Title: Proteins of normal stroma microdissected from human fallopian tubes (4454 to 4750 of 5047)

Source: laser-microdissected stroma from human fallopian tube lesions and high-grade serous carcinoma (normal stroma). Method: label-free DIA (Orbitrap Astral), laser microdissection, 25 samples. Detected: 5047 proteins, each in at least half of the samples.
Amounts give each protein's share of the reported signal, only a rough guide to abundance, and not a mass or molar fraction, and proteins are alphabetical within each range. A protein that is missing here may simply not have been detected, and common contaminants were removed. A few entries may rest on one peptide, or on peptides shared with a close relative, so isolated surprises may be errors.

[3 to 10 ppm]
gene name,protein id,protein
AACS,Q86V21,Acetoacetyl-CoA synthetase
ABCA6,Q8N139,ATP-binding cassette sub-family A member 6
ABCA9,Q8IUA7,ATP-binding cassette sub-family A member 9
ABCB10,Q9NRK6,"ATP-binding cassette sub-family B member 10, mitochondrial"
ABCC1,P33527,Multidrug resistance-associated protein 1
ABT1,Q9ULW3,Activator of basal transcription 1
ACOX3,O15254,Peroxisomal acyl-coenzyme A oxidase 3
ACSS2,Q9NR19,"Acetyl-coenzyme A synthetase, cytoplasmic"
ACTN2,P35609,Alpha-actinin-2
ADPGK,Q9BRR6,ADP-dependent glucokinase
AGPAT5,Q9NUQ2,1-acyl-sn-glycerol-3-phosphate acyltransferase epsilon
AKAP10,O43572,"A-kinase anchor protein 10, mitochondrial"
AKAP8,O43823,A-kinase anchor protein 8
AKR1C3,P42330,Aldo-keto reductase family 1 member C3
AKT2,P31751,RAC-beta serine/threonine-protein kinase
ALDH1A3,P47895,Retinaldehyde dehydrogenase 3
AMDHD2,Q9Y303,N-acetylglucosamine-6-phosphate deacetylase
ANAPC1,Q9H1A4,Anaphase-promoting complex subunit 1
ANAPC2,Q9UJX6,Anaphase-promoting complex subunit 2
ANKRD13D,Q6ZTN6,Ankyrin repeat domain-containing protein 13D
APP,P05067,Amyloid-beta precursor protein
ARFGAP1,Q8N6T3,ADP-ribosylation factor GTPase-activating protein 1
ARHGAP4,P98171,Rho GTPase-activating protein 4
ARHGAP42,A6NI28,Rho GTPase-activating protein 42
ARHGAP9,Q9BRR9,Rho GTPase-activating protein 9
ARHGEF18,Q6ZSZ5,Rho guanine nucleotide exchange factor 18
ARID2,Q68CP9,AT-rich interactive domain-containing protein 2
ARIH2,O95376,E3 ubiquitin-protein ligase ARIH2
ATG2A,Q2TAZ0,Autophagy-related protein 2 homolog A
ATG9A,Q7Z3C6,Autophagy-related protein 9A
ATPAF1,Q5TC12,ATP synthase mitochondrial F1 complex assembly factor 1
ATRN,O75882,Attractin
ATXN1L,P0C7T5,Ataxin-1-like
AUP1,Q9Y679,Lipid droplet-regulating VLDL assembly factor AUP1
BASP1,P80723,Brain acid soluble protein 1
BMP2K,Q9NSY1,BMP-2-inducible protein kinase
BOD1L1,Q8NFC6,Biorientation of chromosomes in cell division protein 1-like 1
C19orf12,Q9NSK7,Protein C19orf12
C1RL,Q9NZP8,Complement C1r subcomponent-like protein
CACHD1,Q5VU97,VWFA and cache domain-containing protein 1
CALHM2,Q9HA72,Calcium homeostasis modulator protein 2
CARNMT1,Q8N4J0,Carnosine N-methyltransferase
CBX7,O95931,Chromobox protein homolog 7
CD8A,P01732,T-cell surface glycoprotein CD8 alpha chain
CDC42BPA,Q5VT25,Serine/threonine-protein kinase MRCK alpha
CDH3,P22223,Cadherin-3
CDH6,P55285,Cadherin-6
CDKAL1,Q5VV42,Threonylcarbamoyladenosine tRNA methylthiotransferase
CHMP2B,Q9UQN3,Charged multivesicular body protein 2b
CHTOP,Q9Y3Y2,Chromatin target of PRMT1 protein
CLMN,Q96JQ2,Calmin
CLN5,O75503,Bis(monoacylglycero)phosphate synthase CLN5
COG4,Q9H9E3,Conserved oligomeric Golgi complex subunit 4
COLEC11,Q9BWP8,Collectin-11
COMMD4,Q9H0A8,COMM domain-containing protein 4
CPD,O75976,Carboxypeptidase D
CRADD,P78560,Death domain-containing protein CRADD
CTBS,Q01459,Di-N-acetylchitobiase
CTNNAL1,Q9UBT7,Alpha-catulin
CTTNBP2NL,Q9P2B4,CTTNBP2 N-terminal-like protein
CYB5A,P00167,Cytochrome b5
DCAF1,Q9Y4B6,DDB1- and CUL4-associated factor 1
DCAF5,Q96JK2,DDB1- and CUL4-associated factor 5
DDA1,Q9BW61,DET1- and DDB1-associated protein 1
DDR1,Q08345,Epithelial discoidin domain-containing receptor 1
DHX16,O60231,Pre-mRNA-splicing factor ATP-dependent RNA helicase DHX16
DHX57,Q6P158,Putative ATP-dependent RNA helicase DHX57
DMAP1,Q9NPF5,DNA methyltransferase 1-associated protein 1
DNAAF5,Q86Y56,Dynein axonemal assembly factor 5
DNAJA2,O60884,DnaJ homolog subfamily A member 2
DOK2,O60496,Docking protein 2
DPP8,Q6V1X1,Dipeptidyl peptidase 8
DPYSL4,O14531,Dihydropyrimidinase-related protein 4
DR1,Q01658,Protein Dr1
EBF3/EBF2/EBF1,Q9H4W6,Transcription factor COE3
ECE1,P42892,Endothelin-converting enzyme 1
EFL1,Q7Z2Z2,Elongation factor-like GTPase 1
EFNB3,Q15768,Ephrin-B3
EIF2AK3,Q9NZJ5,Eukaryotic translation initiation factor 2-alpha kinase 3
EIF2B1,Q14232,Translation initiation factor eIF2B subunit alpha
ELAC2,Q9BQ52,Zinc phosphodiesterase ELAC protein 2
EMX1/EMX2,Q04741,Homeobox protein EMX1
ETV6,P41212,Transcription factor ETV6
EVI2B,P34910,Protein EVI2B
EXOSC1,Q9Y3B2,Exosome complex component CSL4
EXOSC4,Q9NPD3,Exosome complex component RRP41
F8A1,P23610,40-kDa huntingtin-associated protein
FAM107B,Q9H098,Protein FAM107B
FARS2,O95363,"Phenylalanine--tRNA ligase, mitochondrial"
FBXO4,Q9UKT5,F-box only protein 4
FBXO45,P0C2W1,F-box/SPRY domain-containing protein 1
FES,P07332,Tyrosine-protein kinase Fes/Fps
FILIP1L,Q4L180,Filamin A-interacting protein 1-like
FNBP4,Q8N3X1,Formin-binding protein 4
FNTB,P49356,Protein farnesyltransferase subunit beta
FRMD6,Q96NE9,FERM domain-containing protein 6
FUNDC2,Q9BWH2,FUN14 domain-containing protein 2
FYTTD1,Q96QD9,UAP56-interacting factor
G3BP2,Q9UN86,Ras GTPase-activating protein-binding protein 2
GET1,O00258,Guided entry of tail-anchored proteins factor 1
GGA2,Q9UJY4,ADP-ribosylation factor-binding protein GGA2
GLT8D1,Q68CQ7,Glycosyltransferase 8 domain-containing protein 1
GMPR2,Q9P2T1,GMP reductase 2
GNAZ,P19086,Guanine nucleotide-binding protein G(z) subunit alpha
GOLIM4,O00461,Golgi integral membrane protein 4
GOSR1,O95249,Golgi SNAP receptor complex member 1
GPALPP1,Q8IXQ4,GPALPP motifs-containing protein 1
GPRC5B,Q9NZH0,G-protein coupled receptor family C group 5 member B
GRIP1,Q9Y3R0,Glutamate receptor-interacting protein 1
GRPEL1,Q9HAV7,"GrpE protein homolog 1, mitochondrial"
GSKIP,Q9P0R6,GSK3B-interacting protein
GTPBP6,O43824,Putative GTP-binding protein 6
GUF1,Q8N442,"Translation factor GUF1, mitochondrial"
HABP2,Q14520,Factor VII-activating protease
HEMK2,Q9Y5N5,Methyltransferase HEMK2
HK3,P52790,Hexokinase-3
HMGN1,P05114,Non-histone chromosomal protein HMG-14
HPGDS,O60760,Hematopoietic prostaglandin D synthase
HSF1,Q00613,Heat shock factor protein 1
IGHV3-73,A0A0B4J1V6,Immunoglobulin heavy variable 3-73
IGKV2-40/IGKV2D-40,A0A087WW87,Immunoglobulin kappa variable 2-40
IMPDH1,P20839,Inosine-5'-monophosphate dehydrogenase 1
INPP4A,Q96PE3,Inositol polyphosphate-4-phosphatase type I A
INTS6,Q9UL03,Integrator complex subunit 6
IPO11,Q9UI26,Importin-11
IPO13,O94829,Importin-13
IRS2,Q9Y4H2,Insulin receptor substrate 2
ITPA,Q9BY32,Inosine triphosphate pyrophosphatase
ITPRID2,P28290,Protein ITPRID2
KDM5C,P41229,Lysine-specific demethylase 5C
KEAP1,Q14145,Kelch-like ECH-associated protein 1
KLHL42,Q9P2K6,Kelch-like protein 42
KPNA6,O60684,Importin subunit alpha-7
LAGE3,Q14657,EKC/KEOPS complex subunit LAGE3
LDB3,O75112,LIM domain-binding protein 3
LSR,Q86X29,Lipolysis-stimulated lipoprotein receptor
LYSMD2,Q8IV50,LysM and putative peptidoglycan-binding domain-containing protein 2
MACROD2,A1Z1Q3,ADP-ribose glycohydrolase MACROD2
MAK16,Q9BXY0,Protein MAK16 homolog
MAN2A2,P49641,Alpha-mannosidase 2x
MAP4K5,Q9Y4K4,Mitogen-activated protein kinase kinase kinase kinase 5
MAPK13,O15264,Mitogen-activated protein kinase 13
MCAT,Q8IVS2,"Malonyl-CoA-acyl carrier protein transacylase, mitochondrial"
MCM2,P49736,DNA replication licensing factor MCM2
MCM3AP,O60318,Germinal-center associated nuclear protein
MDC1,Q14676,Mediator of DNA damage checkpoint protein 1
MEAK7,Q6P9B6,MTOR-associated protein MEAK7
MED30,Q96HR3,Mediator of RNA polymerase II transcription subunit 30
MED8,Q96G25,Mediator of RNA polymerase II transcription subunit 8
MGAT2,Q10469,"Alpha-1,6-mannosyl-glycoprotein 2-beta-N-acetylglucosaminyltransferase"
MICAL2,O94851,[F-actin]-monooxygenase MICAL2
MME,P08473,Neprilysin
MORF4L1,Q9UBU8,Mortality factor 4-like protein 1
MOSPD2,Q8NHP6,Motile sperm domain-containing protein 2
MROH1,Q8NDA8,Maestro heat-like repeat-containing protein family member 1
MRPL3,P09001,Large ribosomal subunit protein uL3m
MRPL34,Q9BQ48,Large ribosomal subunit protein bL34m
MRPL47,Q9HD33,Large ribosomal subunit protein uL29m
MRPS30,Q9NP92,Large ribosomal subunit protein mL65
MRTFB,Q9ULH7,Myocardin-related transcription factor B
MRTO4,Q9UKD2,mRNA turnover protein 4 homolog
MSANTD2,Q6P1R3,Myb/SANT-like DNA-binding domain-containing protein 2
MSH3,P20585,DNA mismatch repair protein Msh3
MT-CO1,P00395,Cytochrome c oxidase subunit 1
MTIF2,P46199,"Translation initiation factor IF-2, mitochondrial"
MTMR3,Q13615,"Phosphatidylinositol-3,5-bisphosphate 3-phosphatase MTMR3"
NBEA,Q8NFP9,Neurobeachin
NCOA1,Q15788,Nuclear receptor coactivator 1
NDP,Q00604,Norrin
NDUFA12,Q9UI09,NADH dehydrogenase [ubiquinone] 1 alpha subcomplex subunit 12
NDUFA6,P56556,NADH dehydrogenase [ubiquinone] 1 alpha subcomplex subunit 6
NDUFAF4,Q9P032,NADH dehydrogenase [ubiquinone] 1 alpha subcomplex assembly factor 4
NFATC2,Q13469,"Nuclear factor of activated T-cells, cytoplasmic 2"
NHSL3,Q9P206,NHS-like protein 3
NIPSNAP3B,Q9BS92,Protein NipSnap homolog 3B
NME7,Q9Y5B8,Nucleoside diphosphate kinase homolog 7
NMT2,O60551,Glycylpeptide N-tetradecanoyltransferase 2
NR2F1,P10589,COUP transcription factor 1
NRIP2,Q9BQI9,Nuclear receptor-interacting protein 2
NUCKS1,Q9H1E3,Nuclear ubiquitous casein and cyclin-dependent kinase substrate 1
NUP35,Q8NFH5,Nucleoporin NUP35
PCDHB14,Q9Y5E9,Protocadherin beta-14
PDK2,Q15119,"[Pyruvate dehydrogenase (acetyl-transferring)] kinase isozyme 2, mitochondrial"
PEX16,Q9Y5Y5,Peroxisomal membrane protein PEX16
PI15,O43692,Peptidase inhibitor 15
PIK3R2,O00459,Phosphatidylinositol 3-kinase regulatory subunit beta
PIP4K2C,Q8TBX8,Phosphatidylinositol 5-phosphate 4-kinase type-2 gamma
PLCB2,Q00722,"1-phosphatidylinositol 4,5-bisphosphate phosphodiesterase beta-2"
PLD2,O14939,Phospholipase D2
PLSCR4,Q9NRQ2,Phospholipid scramblase 4
POLR2M,P0CAP2,DNA-directed RNA polymerase II subunit GRINL1A
POP1,Q99575,Ribonucleases P/MRP protein subunit POP1
PPFIBP2,Q8ND30,Liprin-beta-2
PPP1R10,Q96QC0,Serine/threonine-protein phosphatase 1 regulatory subunit 10
PPP1R13L,Q8WUF5,RelA-associated inhibitor
PPP6R1,Q9UPN7,Serine/threonine-protein phosphatase 6 regulatory subunit 1
PPP6R2,O75170,Serine/threonine-protein phosphatase 6 regulatory subunit 2
PREPL,Q4J6C6,Prolyl endopeptidase-like
PRKCI,P41743,Protein kinase C iota type
PRRC2B,Q5JSZ5,Protein PRRC2B
PRSS33,Q8NF86,Serine protease 33
PSEN1,P49768,Presenilin-1
PTBP3,O95758,Polypyrimidine tract-binding protein 3
PTRH2,Q9Y3E5,"Peptidyl-tRNA hydrolase 2, mitochondrial"
PUM3,Q15397,Pumilio homolog 3
RAB11FIP1,Q6WKZ4,Rab11 family-interacting protein 1
RAB22A,Q9UL26,Ras-related protein Rab-22A
RALBP1,Q15311,RalA-binding protein 1
RALGAPA1,Q6GYQ0,Ral GTPase-activating protein subunit alpha-1
RBM7,Q9Y580,RNA-binding protein 7
RDH13,Q8NBN7,Retinol dehydrogenase 13
RECK,O95980,Reversion-inducing cysteine-rich protein with Kazal motifs
REL,Q04864,Proto-oncogene c-Rel
RIDA,P52758,2-iminobutanoate/2-iminopropanoate deaminase
RING1,Q06587,E3 ubiquitin-protein ligase RING1
RMND1,Q9NWS8,Required for meiotic nuclear division protein 1 homolog
RNF2,Q99496,E3 ubiquitin-protein ligase RING2
ROBO1,Q9Y6N7,Roundabout homolog 1
RSPH9,Q9H1X1,Radial spoke head protein 9 homolog
RTF2,Q9BY42,Replication termination factor 2
RTL8A,Q9BWD3,Retrotransposon Gag-like protein 8A
RUFY2,Q8WXA3,RUN and FYVE domain-containing protein 2
RWDD1,Q9H446,RWD domain-containing protein 1
SBNO1,A3KN83,Protein strawberry notch homolog 1
SCYL2,Q6P3W7,SCY1-like protein 2
SELENOF,O60613,Selenoprotein F
SELENOS,Q9BQE4,Selenoprotein S
SEMA4C,Q9C0C4,Semaphorin-4C
SFSWAP,Q12872,"Splicing factor, suppressor of white-apricot homolog"
SKAP2,O75563,Src kinase-associated phosphoprotein 2
SLC12A9,Q9BXP2,Solute carrier family 12 member 9
SLC25A40,Q8TBP6,Mitochondrial glutathione transporter SLC25A40
SLC2A4,P14672,"Solute carrier family 2, facilitated glucose transporter member 4"
SLC30A1,Q9Y6M5,Proton-coupled zinc antiporter SLC30A1
SLC35A2,P78381,UDP-galactose translocator
SLC39A10,Q9ULF5,Zinc transporter ZIP10
SLC8A1,P32418,Sodium/calcium exchanger 1
SLC9A6,Q92581,Sodium/hydrogen exchanger 6
SMG8,Q8ND04,Nonsense-mediated mRNA decay factor SMG8
SNRPF,P62306,Small nuclear ribonucleoprotein F
SNX15,Q9NRS6,Sorting nexin-15
SNX30,Q5VWJ9,Sorting nexin-30
SOAT1,P35610,Sterol O-acyltransferase 1
SP3,Q02447,Transcription factor Sp3
SPRYD7,Q5W111,SPRY domain-containing protein 7
SRPX2,O60687,Sushi repeat-containing protein SRPX2
STIM2,Q9P246,Stromal interaction molecule 2
STK11,Q15831,Serine/threonine-protein kinase STK11
STK25,O00506,Serine/threonine-protein kinase 25
STMN2,Q93045,Stathmin-2
STRIP1,Q5VSL9,Striatin-interacting protein 1
STRN4,Q9NRL3,Striatin-4
SVIP,Q8NHG7,Small VCP/p97-interacting protein
SYMPK,Q92797,Symplekin
TACO1,Q9BSH4,Translational activator of cytochrome c oxidase 1
TAF4,O00268,Transcription initiation factor TFIID subunit 4
TAOK2,Q9UL54,Serine/threonine-protein kinase TAO2
TBC1D24,Q9ULP9,TBC1 domain family member 24
TCEAL5/TCEAL6/TCEAL3,Q5H9L2,Transcription elongation factor A protein-like 5
TELO2,Q9Y4R8,Telomere length regulation protein TEL2 homolog
TGFBR3,Q03167,Transforming growth factor beta receptor type 3
THBS2,P35442,Thrombospondin-2
THOC3,Q96J01,THO complex subunit 3
TMEM87A,Q8NBN3,Transmembrane protein 87A
TOM1L1,O75674,TOM1-like protein 1
TOR2A,Q5JU69,Torsin-2A
TRAPPC8,Q9Y2L5,Trafficking protein particle complex subunit 8
TRIP4,Q15650,Activating signal cointegrator 1
TRPM4,Q8TD43,Transient receptor potential cation channel subfamily M member 4
TSEN34,Q9BSV6,tRNA-splicing endonuclease subunit Sen34
TSPAN14,Q8NG11,Tetraspanin-14
TSPAN15,O95858,Tetraspanin-15
TTC33,Q6PID6,Tetratricopeptide repeat protein 33
TTC39B,Q5VTQ0,Tetratricopeptide repeat protein 39B
TUSC3,Q13454,Dolichyl-diphosphooligosaccharide--protein glycosyltransferase subunit TUSC3
TUT7,Q5VYS8,Terminal uridylyltransferase 7
TXLNA,P40222,Alpha-taxilin
TXNDC9,O14530,Thioredoxin domain-containing protein 9
TXNL4A,P83876,Thioredoxin-like protein 4A
UAP1,Q16222,UDP-N-acetylhexosamine pyrophosphorylase
UBE2O,Q9C0C9,(E3-independent) E2 ubiquitin-conjugating enzyme
UBP1,Q9NZI7,Upstream-binding protein 1
UBQLN4,Q9NRR5,Ubiquilin-4
UBR5,O95071,E3 ubiquitin-protein ligase UBR5
UEVLD,Q8IX04,Ubiquitin-conjugating enzyme E2 variant 3
UGGT2,Q9NYU1,UDP-glucose:glycoprotein glucosyltransferase 2
UQCC1,Q9NVA1,Ubiquinol-cytochrome c reductase complex assembly factor 1
USE1,Q9NZ43,Vesicle transport protein USE1
USP11,P51784,Ubiquitin carboxyl-terminal hydrolase 11
USP9Y,O00507,Ubiquitin carboxyl-terminal hydrolase 9Y
VIPAS39,Q9H9C1,Spermatogenesis-defective protein 39 homolog
VPS13A,Q96RL7,Intermembrane lipid transfer protein VPS13A
XIAP,P98170,E3 ubiquitin-protein ligase XIAP
ZC3H14,Q6PJT7,Zinc finger CCCH domain-containing protein 14
ZDHHC5,Q9C0B5,Palmitoyltransferase ZDHHC5
ZER1,Q7Z7L7,Protein zer-1 homolog
ZW10,O43264,Centromere/kinetochore protein zw10 homolog